# Guanine nucleotide exchange factor LTE1 (LTE1), Saccharomyces cerevisiae [P07866]

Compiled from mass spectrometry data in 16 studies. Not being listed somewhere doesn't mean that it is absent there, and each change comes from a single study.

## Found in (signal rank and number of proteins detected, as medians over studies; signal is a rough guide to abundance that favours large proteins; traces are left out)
cultured cells [#2200 of 3700 (9 studies, middle half 1800 to 2500)]

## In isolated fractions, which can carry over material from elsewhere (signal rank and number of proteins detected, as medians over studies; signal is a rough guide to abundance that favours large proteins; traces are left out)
cultured cells, chromatin [#590 of 4600 (1 study)]
cultured cells, insoluble fraction [#910 of 3300 (1 study)]

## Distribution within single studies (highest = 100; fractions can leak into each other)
fractions of cultured cells: crude membranes 100, carbonate-washed membranes 86, whole 58, ER membranes, Rtn1 immunoisolation 51

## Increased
whole cells of Saccharomyces cerevisiae strain BY4741 | oleate vs glucose as carbon source | 3.5× (n=4)

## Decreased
clarified lysate of Saccharomyces cerevisiae BY4742 cells from log-phase culture | desiccated and rehydrated soluble fraction vs total lysate | 1.6× (n=3)

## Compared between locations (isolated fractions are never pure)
Saccharomyces cerevisiae cells expressing Elo3 bait grown in SCD complete medium | Elo3-isolated ER membranes vs whole cell lysate | 1.5× higher (n=3)
Saccharomyces cerevisiae cells expressing Rtn1 bait grown in SCD complete medium | Rtn1-isolated ER membranes vs whole cell lysate | 1.7× higher (n=3)

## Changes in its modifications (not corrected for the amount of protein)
S1080 phosphorylation (P07866): Saccharomyces cerevisiae wild-type cells grown in synthetic dextrose complete medium | nitrogen starvation vs exponential growth, wild type | 1.7× higher (n=6)
S209 phosphorylation (P07866): Saccharomyces cerevisiae BY4741 cells | starvation vs exponential growth | quantified only in Exponential (n=2)
S212 phosphorylation (P07866): Saccharomyces cerevisiae cells grown in synthetic dextrose complete medium | rim15 deletion vs wild type, both treated with rapamycin for 1 h | 2.4× lower (n=3)
S212 phosphorylation (P07866): Saccharomyces cerevisiae wild-type cells grown in synthetic dextrose complete medium | nitrogen starvation vs exponential growth, wild type | 1.7× higher (n=6)
S222 phosphorylation (P07866): Saccharomyces cerevisiae BY4741 cells | starvation vs exponential growth | 5.4× lower (n=2)
S249 phosphorylation (P07866): Saccharomyces cerevisiae BY4741 cells | starvation vs exponential growth | 1.8× lower (n=2)
S271 phosphorylation (P07866): Saccharomyces cerevisiae cells grown in SD medium | 8 days of starvation vs exponential growth, both untreated | quantified only in day 8 untreated (n=3)
S276 phosphorylation (P07866): Saccharomyces cerevisiae cells grown in synthetic dextrose complete medium | rim15 deletion vs wild type, both treated with rapamycin for 1 h | 1.9× higher (n=3)
S276 phosphorylation (P07866): Saccharomyces cerevisiae BY4741 cells | starvation vs exponential growth | 2.5× lower (n=2)
S306 phosphorylation (P07866): Saccharomyces cerevisiae wild-type cells grown in synthetic dextrose complete medium | nitrogen starvation vs exponential growth, wild type | 2.3× higher (n=6)
S548 phosphorylation (P07866): Saccharomyces cerevisiae cells grown in synthetic dextrose complete medium | rim15 deletion vs wild type, both treated with rapamycin for 1 h | 3× higher (n=3)
S548 phosphorylation (P07866): Saccharomyces cerevisiae wild-type cells grown in synthetic dextrose complete medium | nitrogen starvation vs exponential growth, wild type | 1.6× higher (n=6)
S559 phosphorylation (P07866): Saccharomyces cerevisiae BY4741 cells | starvation vs exponential growth | quantified only in Exponential (n=2)
S630 phosphorylation (P07866): Saccharomyces cerevisiae wild-type cells grown in synthetic dextrose complete medium | nitrogen starvation vs exponential growth, wild type | 1.6× lower (n=6)
S689 phosphorylation (P07866): Saccharomyces cerevisiae cells grown in SD medium | 8 days of starvation vs exponential growth, both untreated | 5.2× lower (n=3)
S689 phosphorylation (P07866): Saccharomyces cerevisiae BY4741 cells | starvation vs exponential growth | 2.9× lower (n=2)
S711 phosphorylation (P07866): Saccharomyces cerevisiae cells grown in SD medium | heat shock vs exponential growth, both untreated | quantified only in heat shock untreated (n=3)
S783 phosphorylation (P07866): Saccharomyces cerevisiae BY4741 cells | starvation vs exponential growth | quantified only in Exponential (n=2)
S854 phosphorylation (P07866): Saccharomyces cerevisiae wild-type cells grown in synthetic dextrose complete medium | nitrogen starvation vs exponential growth, wild type | 2.1× lower (n=6)
S950 phosphorylation (P07866): Saccharomyces cerevisiae BY4741 cells | starvation vs exponential growth | 3.3× higher (n=2)
S956 phosphorylation (P07866): Saccharomyces cerevisiae wild-type cells grown in synthetic dextrose complete medium | nitrogen starvation vs exponential growth, wild type | 1.8× lower (n=6)
S956 phosphorylation (P07866): Saccharomyces cerevisiae BY4741 cells | starvation vs exponential growth | quantified only in Exponential (n=2)
T561 phosphorylation (P07866): Saccharomyces cerevisiae BY4741 cells | starvation vs exponential growth | quantified only in Exponential (n=2)
T614 phosphorylation (P07866): Saccharomyces cerevisiae wild-type cells grown in synthetic dextrose complete medium | nitrogen starvation vs exponential growth, wild type | 1.7× lower (n=6)
T705 phosphorylation (P07866): Saccharomyces cerevisiae wild-type cells grown in synthetic dextrose complete medium | nitrogen starvation vs exponential growth, wild type | 2.2× lower (n=6)